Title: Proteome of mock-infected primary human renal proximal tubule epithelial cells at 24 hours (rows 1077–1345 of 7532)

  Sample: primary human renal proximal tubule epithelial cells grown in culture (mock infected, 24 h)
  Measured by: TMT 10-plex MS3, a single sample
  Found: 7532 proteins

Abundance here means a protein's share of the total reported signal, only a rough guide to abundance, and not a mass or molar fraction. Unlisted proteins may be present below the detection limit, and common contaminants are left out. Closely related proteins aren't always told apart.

1077. PTPN13 – Tyrosine-protein phosphatase non-receptor type 13: 0.022%
1078. EPHA2 – Ephrin type-A receptor 2: 0.022%
1079. SYAP1 – Synapse-associated protein 1: 0.022%
1080. ZC3H7B – Zinc finger CCCH domain-containing protein 7B: 0.022%
1081. ZMYND8 – MYND-type zinc finger-containing chromatin reader ZMYND8: 0.022%
1082. ANKHD1 – Ankyrin repeat and KH domain-containing protein 1: 0.022%
1083. SUCLA2 – Succinate--CoA ligase [ADP-forming] subunit beta, mitochondrial: 0.022%
1084. ARHGAP5 – Rho GTPase-activating protein 5: 0.022%
1085. UMPS – Uridine 5'-monophosphate synthase: 0.022%
1086. PLCB3 – 1-phosphatidylinositol 4,5-bisphosphate phosphodiesterase beta-3: 0.022%
1087. TANC2 – Protein TANC2: 0.022%
1088. SUB1 – Activated RNA polymerase II transcriptional coactivator p15: 0.022%
1089. RPS18 – Small ribosomal subunit protein uS13: 0.022%
1090. ALDH6A1 – Methylmalonate-semialdehyde/malonate-semialdehyde dehydrogenase [acylating], mitochondrial: 0.022%
1091. MTOR – Serine/threonine-protein kinase mTOR: 0.022%
1092. PRKAA1 – 5'-AMP-activated protein kinase catalytic subunit alpha-1: 0.022%
1093. RAB13 – Ras-related protein Rab-13: 0.022%
1094. BRD4 – Bromodomain-containing protein 4: 0.022%
1095. TMF1 – TATA element modulatory factor: 0.022%
1096. CPSF6 – Cleavage and polyadenylation specificity factor subunit 6: 0.022%
1097. DDT – D-dopachrome decarboxylase: 0.022%
1098. PTPN12 – Tyrosine-protein phosphatase non-receptor type 12: 0.022%
1099. QDPR – Dihydropteridine reductase: 0.022%
1100. PLPBP – Pyridoxal phosphate homeostasis protein: 0.022%
1101. NUP133 – Nuclear pore complex protein Nup133: 0.022%
1102. TP53I3 – Quinone oxidoreductase PIG3: 0.022%
1103. HDGFL2 – Hepatoma-derived growth factor-related protein 2: 0.022%
1104. USP47 – Ubiquitin carboxyl-terminal hydrolase 47: 0.022%
1105. EIF4H – Eukaryotic translation initiation factor 4H: 0.022%
1106. CBR1 – Carbonyl reductase [NADPH] 1: 0.022%
1107. ITPR1 – Inositol 1,4,5-trisphosphate-gated calcium channel ITPR1: 0.022%
1108. BAG3 – BAG family molecular chaperone regulator 3: 0.022%
1109. GNPDA1 – Glucosamine-6-phosphate isomerase 1: 0.022%
1110. PLCG1 – 1-phosphatidylinositol 4,5-bisphosphate phosphodiesterase gamma-1: 0.021%
1111. GFM1 – Elongation factor G, mitochondrial: 0.021%
1112. UPF2 – Regulator of nonsense transcripts 2: 0.021%
1113. AHSA1 – Activator of 90 kDa heat shock protein ATPase homolog 1: 0.021%
1114. AP1B1 – AP-1 complex subunit beta-1: 0.021%
1115. ENAH – Protein enabled homolog: 0.021%
1116. CAMSAP2 – Calmodulin-regulated spectrin-associated protein 2: 0.021%
1117. ATP1B1 – Sodium/potassium-transporting ATPase subunit beta-1: 0.021%
1118. DNAJC7 – DnaJ homolog subfamily C member 7: 0.021%
1119. INTS1 – Integrator complex subunit 1: 0.021%
1120. PITPNB – Phosphatidylinositol transfer protein beta isoform: 0.021%
1121. ASH2L – Set1/Ash2 histone methyltransferase complex subunit ASH2: 0.021%
1122. FMNL2 – Formin-like protein 2: 0.021%
1123. APLP2 – Amyloid beta precursor like protein 2: 0.021%
1124. HADH – Hydroxyacyl-coenzyme A dehydrogenase, mitochondrial: 0.021%
1125. APEX1 – DNA repair nuclease/redox regulator APEX1: 0.021%
1126. COG2 – Conserved oligomeric Golgi complex subunit 2: 0.021%
1127. SART1 – U4/U6.U5 tri-snRNP-associated protein 1: 0.021%
1128. MTHFD1L – Monofunctional C1-tetrahydrofolate synthase, mitochondrial: 0.021%
1129. PRMT5 – Protein arginine N-methyltransferase 5: 0.021%
1130. CAMSAP1 – Calmodulin-regulated spectrin-associated protein 1: 0.021%
1131. USP15 – Ubiquitin carboxyl-terminal hydrolase 15: 0.021%
1132. METAP1 – Methionine aminopeptidase 1: 0.021%
1133. ELAC2 – Zinc phosphodiesterase ELAC protein 2: 0.021%
1134. BCKDK – Branched-chain alpha-ketoacid dehydrogenase kinase: 0.021%
1135. NUCB2 – Nucleobindin-2: 0.021%
1136. PSMB1 – Proteasome subunit beta type-1: 0.021%
1137. CDCP1 – CUB domain-containing protein 1: 0.021%
1138. PAPSS1 – Bifunctional 3'-phosphoadenosine 5'-phosphosulfate synthase 1: 0.021%
1139. NHS – Actin remodeling regulator NHS: 0.021%
1140. EIF5A – Eukaryotic translation initiation factor 5A-1: 0.021%
1141. PCCA – Propionyl-CoA carboxylase alpha chain, mitochondrial: 0.021%
1142. NRCAM – Neuronal cell adhesion molecule: 0.021%
1143. HLTF – Helicase-like transcription factor: 0.021%
1144. TUBB – Tubulin beta chain: 0.021%
1145. RPL15 – Large ribosomal subunit protein eL15: 0.021%
1146. EFL1 – Elongation factor-like GTPase 1: 0.021%
1147. PACS1 – Phosphofurin acidic cluster sorting protein 1: 0.021%
1148. KIAA1671 – Uncharacterized protein KIAA1671: 0.021%
1149. KPNA3 – Importin subunit alpha-4: 0.021%
1150. ARHGDIA – Rho GDP-dissociation inhibitor 1: 0.021%
1151. RTN4 – Reticulon-4: 0.021%
1152. BAZ1A – Bromodomain adjacent to zinc finger domain protein 1A: 0.021%
1153. SWAP70 – Switch-associated protein 70: 0.021%
1154. PAPOLA – Poly(A) polymerase alpha: 0.021%
1155. ANLN – Anillin: 0.021%
1156. CEP170B – Centrosomal protein of 170 kDa protein B: 0.021%
1157. SUCLG2 – Succinate--CoA ligase [GDP-forming] subunit beta, mitochondrial: 0.021%
1158. ELP1 – Elongator complex protein 1: 0.021%
1159. ITGA2 – Integrin alpha-2: 0.021%
1160. USP4 – Ubiquitin carboxyl-terminal hydrolase 4: 0.021%
1161. RAB3GAP2 – Rab3 GTPase-activating protein non-catalytic subunit: 0.021%
1162. FHOD1 – FH1/FH2 domain-containing protein 1: 0.021%
1163. ESYT2 – Extended synaptotagmin-2: 0.021%
1164. LUC7L2 – Putative RNA-binding protein Luc7-like 2: 0.021%
1165. FLOT2 – Flotillin-2: 0.021%
1166. KIF13B – Kinesin-like protein KIF13B: 0.021%
1167. SERPINB1 – Leukocyte elastase inhibitor: 0.021%
1168. SRP68 – Signal recognition particle subunit SRP68: 0.021%
1169. PSMA7 – Proteasome subunit alpha type-7: 0.021%
1170. ADAMTS1 – A disintegrin and metalloproteinase with thrombospondin motifs 1: 0.021%
1171. EIF2AK2 – Interferon-induced, double-stranded RNA-activated protein kinase: 0.021%
1172. SNW1 – SNW domain-containing protein 1: 0.021%
1173. DYNLL1 – Dynein light chain 1, cytoplasmic: 0.021%
1174. ARHGAP10 – Rho GTPase-activating protein 10: 0.021%
1175. SNX6 – Sorting nexin-6: 0.02%
1176. IQGAP3 – Ras GTPase-activating-like protein IQGAP3: 0.02%
1177. LRSAM1 – E3 ubiquitin-protein ligase LRSAM1: 0.02%
1178. SCIN – Scinderin: 0.02%
1179. LUC7L3 – Luc7-like protein 3: 0.02%
1180. ANGPTL4 – Angiopoietin-related protein 4: 0.02%
1181. PUM3 – Pumilio homolog 3: 0.02%
1182. TXLNA – Alpha-taxilin: 0.02%
1183. CDH6 – Cadherin-6: 0.02%
1184. LAMB3 – Laminin subunit beta-3: 0.02%
1185. AHCYL1 – S-adenosylhomocysteine hydrolase-like protein 1: 0.02%
1186. SLC3A2 – Amino acid transporter heavy chain SLC3A2: 0.02%
1187. GRIPAP1 – GRIP1-associated protein 1: 0.02%
1188. SOD2 – Superoxide dismutase [Mn], mitochondrial: 0.02%
1189. KNTC1 – Kinetochore-associated protein 1: 0.02%
1190. PSMA6 – Proteasome subunit alpha type-6: 0.02%
1191. POGZ – Pogo transposable element with ZNF domain: 0.02%
1192. FMNL3 – Formin-like protein 3: 0.02%
1193. CRTAP – Cartilage-associated protein: 0.02%
1194. DIP2B – Disco-interacting protein 2 homolog B: 0.02%
1195. NUCB1 – Nucleobindin-1: 0.02%
1196. ATP13A1 – Endoplasmic reticulum transmembrane helix translocase: 0.02%
1197. PDLIM1 – PDZ and LIM domain protein 1: 0.02%
1198. SNTB1 – Beta-1-syntrophin: 0.02%
1199. ACADM – Medium-chain specific acyl-CoA dehydrogenase, mitochondrial: 0.02%
1200. UBE3A – Ubiquitin-protein ligase E3A: 0.02%
1201. ARHGAP1 – Rho GTPase-activating protein 1: 0.02%
1202. PLEKHA7 – Pleckstrin homology domain-containing family A member 7: 0.02%
1203. EHBP1L1 – EH domain-binding protein 1-like protein 1: 0.02%
1204. NOL6 – Nucleolar protein 6: 0.02%
1205. SRI – Sorcin: 0.02%
1206. SNX9 – Sorting nexin-9: 0.02%
1207. NOP14 – Nucleolar protein 14: 0.02%
1208. SCP2 – Sterol carrier protein 2: 0.02%
1209. SRM – Spermidine synthase: 0.02%
1210. REPS1 – RalBP1-associated Eps domain-containing protein 1: 0.02%
1211. KIF4A – Chromosome-associated kinesin KIF4A: 0.02%
1212. MAP4K4 – Mitogen-activated protein kinase kinase kinase kinase 4: 0.02%
1213. NRP1 – Neuropilin-1: 0.02%
1214. ACSL3 – Fatty acid CoA ligase Acsl3: 0.02%
1215. DMXL1 – DmX-like protein 1: 0.02%
1216. CHD1 – Chromodomain-helicase-DNA-binding protein 1: 0.02%
1217. BCR – Breakpoint cluster region protein: 0.02%
1218. AFG2A – ATPase family gene 2 protein homolog A: 0.02%
1219. HSD17B10 – 3-hydroxyacyl-CoA dehydrogenase type-2: 0.02%
1220. CEBPZ – CCAAT/enhancer-binding protein zeta: 0.02%
1221. KDM3B – Lysine-specific demethylase 3B: 0.02%
1222. RPSA – Small ribosomal subunit protein uS2: 0.02%
1223. MPRIP – Myosin phosphatase Rho-interacting protein: 0.02%
1224. RPL24 – Large ribosomal subunit protein eL24: 0.02%
1225. JPT2 – Jupiter microtubule associated homolog 2: 0.02%
1226. CRYBG1 – Beta/gamma crystallin domain-containing protein 1: 0.02%
1227. CUL3 – Cullin-3: 0.02%
1228. PPA2 – Inorganic pyrophosphatase 2, mitochondrial: 0.02%
1229. CC2D1A – Coiled-coil and C2 domain-containing protein 1A: 0.02%
1230. RNF20 – E3 ubiquitin-protein ligase BRE1A: 0.02%
1231. BZW2 – eIF5-mimic protein 1: 0.02%
1232. RAC1 – Ras-related C3 botulinum toxin substrate 1: 0.02%
1233. ACAT2 – Acetyl-CoA acetyltransferase, cytosolic: 0.02%
1234. RFC5 – Replication factor C subunit 5: 0.02%
1235. USP24 – Ubiquitin carboxyl-terminal hydrolase 24: 0.02%
1236. NDUFS8 – NADH dehydrogenase [ubiquinone] iron-sulfur protein 8, mitochondrial: 0.02%
1237. CASP6 – Caspase-6: 0.02%
1238. ENO2 – Gamma-enolase: 0.02%
1239. STMN1 – Stathmin: 0.02%
1240. PSMA3 – Proteasome subunit alpha type-3: 0.02%
1241. ARHGAP18 – Rho GTPase-activating protein 18: 0.02%
1242. RPS6KA3 – Ribosomal protein S6 kinase alpha-3: 0.02%
1243. NEMF – Ribosome quality control complex subunit NEMF: 0.02%
1244. PARP9 – Protein mono-ADP-ribosyltransferase PARP9: 0.02%
1245. CORO7 – Coronin-7: 0.02%
1246. CC2D1B – Coiled-coil and C2 domain-containing protein 1B: 0.02%
1247. GNAI2 – Guanine nucleotide-binding protein G(i) subunit alpha-2: 0.02%
1248. STUB1 – E3 ubiquitin-protein ligase CHIP: 0.02%
1249. STK10 – Serine/threonine-protein kinase 10: 0.02%
1250. RABEP1 – Rab GTPase-binding effector protein 1: 0.02%
1251. CPSF1 – Cleavage and polyadenylation specificity factor subunit 1: 0.02%
1252. NF2 – Merlin: 0.02%
1253. DIDO1 – Death-inducer obliterator 1: 0.02%
1254. ERO1A – ERO1-like protein alpha: 0.02%
1255. DBNL – Drebrin-like protein: 0.02%
1256. GLYR1 – Cytokine-like nuclear factor N-PAC: 0.02%
1257. NCEH1 – Neutral cholesterol ester hydrolase 1: 0.02%
1258. RBM19 – Probable RNA-binding protein 19: 0.02%
1259. PLOD1 – Procollagen-lysine,2-oxoglutarate 5-dioxygenase 1: 0.02%
1260. VPS13A – Intermembrane lipid transfer protein VPS13A: 0.02%
1261. TYMP – Thymidine phosphorylase: 0.02%
1262. PPP1R18 – Phostensin: 0.02%
1263. OAT – Ornithine aminotransferase, mitochondrial: 0.02%
1264. NF1 – Neurofibromin: 0.02%
1265. SRSF1 – Serine/arginine-rich splicing factor 1: 0.02%
1266. COLGALT1 – Procollagen galactosyltransferase 1: 0.02%
1267. RAI1 – Retinoic acid-induced protein 1: 0.02%
1268. SEC63 – Translocation protein SEC63 homolog: 0.02%
1269. DNTTIP2 – Deoxynucleotidyltransferase terminal-interacting protein 2: 0.02%
1270. YBX3 – Y-box-binding protein 3: 0.019%
1271. RAB3GAP1 – Rab3 GTPase-activating protein catalytic subunit: 0.019%
1272. ANKLE2 – Ankyrin repeat and LEM domain-containing protein 2: 0.019%
1273. HIP1R – Huntingtin-interacting protein 1-related protein: 0.019%
1274. CHMP1A – Charged multivesicular body protein 1a: 0.019%
1275. ABCC4 – ATP-binding cassette sub-family C member 4: 0.019%
1276. OCRL – Inositol polyphosphate 5-phosphatase OCRL: 0.019%
1277. EPS15 – Epidermal growth factor receptor substrate 15: 0.019%
1278. VASP – Vasodilator-stimulated phosphoprotein: 0.019%
1279. MAP1S – Microtubule-associated protein 1S: 0.019%
1280. WDR36 – WD repeat-containing protein 36: 0.019%
1281. OSBPL8 – Oxysterol-binding protein-related protein 8: 0.019%
1282. SETD3 – Actin-histidine N-methyltransferase: 0.019%
1283. RPS26 – Small ribosomal subunit protein eS26: 0.019%
1284. MCTS1 – Malignant T-cell-amplified sequence 1: 0.019%
1285. USP10 – Ubiquitin carboxyl-terminal hydrolase 10: 0.019%
1286. NCOR2 – Nuclear receptor corepressor 2: 0.019%
1287. AK4 – Adenylate kinase 4, mitochondrial: 0.019%
1288. ADSS2 – Adenylosuccinate synthetase isozyme 2: 0.019%
1289. EXOC8 – Exocyst complex component 8: 0.019%
1290. ATM – Serine-protein kinase ATM: 0.019%
1291. RPL27A – Large ribosomal subunit protein uL15: 0.019%
1292. NUDT9 – ADP-ribose pyrophosphatase, mitochondrial: 0.019%
1293. DCBLD2 – Discoidin, CUB and LCCL domain-containing protein 2: 0.019%
1294. PSME1 – Proteasome activator complex subunit 1: 0.019%
1295. PRDX4 – Peroxiredoxin-4: 0.019%
1296. NEFL – Neurofilament light polypeptide: 0.019%
1297. MIA2 – Melanoma inhibitory activity protein 2: 0.019%
1298. VLDLR – Very low-density lipoprotein receptor: 0.019%
1299. NDUFV1 – NADH dehydrogenase [ubiquinone] flavoprotein 1, mitochondrial: 0.019%
1300. LIMCH1 – LIM and calponin homology domains-containing protein 1: 0.019%
1301. CA2 – Carbonic anhydrase 2: 0.019%
1302. SKP1 – S-phase kinase-associated protein 1: 0.019%
1303. ADD3 – Gamma-adducin: 0.019%
1304. LAMA1 – Laminin subunit alpha-1: 0.019%
1305. SPART – Spartin: 0.019%
1306. SSH3 – Protein phosphatase Slingshot homolog 3: 0.019%
1307. TBCD – Tubulin-specific chaperone D: 0.019%
1308. RHPN2 – Rhophilin-2: 0.019%
1309. PIP4K2B – Phosphatidylinositol 5-phosphate 4-kinase type-2 beta: 0.019%
1310. HP1BP3 – Heterochromatin protein 1-binding protein 3: 0.019%
1311. SF3A3 – Splicing factor 3A subunit 3: 0.019%
1312. ZC3HAV1 – Zinc finger CCCH-type antiviral protein 1: 0.019%
1313. APPL1 – DCC-interacting protein 13-alpha: 0.019%
1314. DDX18 – ATP-dependent RNA helicase DDX18: 0.019%
1315. TRIP12 – E3 ubiquitin-protein ligase TRIP12: 0.019%
1316. WASHC5 – WASH complex subunit 5: 0.019%
1317. CPSF3 – Cleavage and polyadenylation specificity factor subunit 3: 0.019%
1318. COPE – Coatomer subunit epsilon: 0.019%
1319. BOP1 – Ribosome biogenesis protein BOP1: 0.019%
1320. ATL3 – Atlastin-3: 0.019%
1321. CPM – Carboxypeptidase M: 0.019%
1322. DCTN2 – Dynactin subunit 2: 0.019%
1323. ACAD11 – Acyl-CoA dehydrogenase family member 11: 0.019%
1324. GLO1 – Lactoylglutathione lyase: 0.019%
1325. SHMT1 – Serine hydroxymethyltransferase, cytosolic: 0.019%
1326. VAV2 – Guanine nucleotide exchange factor VAV2: 0.019%
1327. PUM1 – Pumilio homolog 1: 0.019%
1328. NCAPH – Condensin complex subunit 2: 0.019%
1329. IL18 – Interleukin-18: 0.019%
1330. PTMS – Parathymosin: 0.019%
1331. EXOC7 – Exocyst complex component 7: 0.019%
1332. THOP1 – Thimet oligopeptidase: 0.019%
1333. SPECC1L – Cytospin-A: 0.019%
1334. CNBP – CCHC-type zinc finger nucleic acid binding protein: 0.019%
1335. ALDH1B1 – Aldehyde dehydrogenase X, mitochondrial: 0.019%
1336. ATAD1 – Outer mitochondrial transmembrane helix translocase: 0.019%
1337. ARPC1A – Actin-related protein 2/3 complex subunit 1A: 0.019%
1338. TP53BP2 – Apoptosis-stimulating of p53 protein 2: 0.019%
1339. NAPG – Gamma-soluble NSF attachment protein: 0.019%
1340. SNRPA1 – U2 small nuclear ribonucleoprotein A': 0.019%
1341. OAS3 – 2'-5'-oligoadenylate synthase 3: 0.019%
1342. SAR1B – Small COPII coat GTPase SAR1B: 0.019%
1343. S100A10 – Protein S100-A10: 0.019%
1344. CIP2A – Protein CIP2A: 0.019%
1345. FTSJ3 – pre-rRNA 2'-O-ribose RNA methyltransferase FTSJ3: 0.019%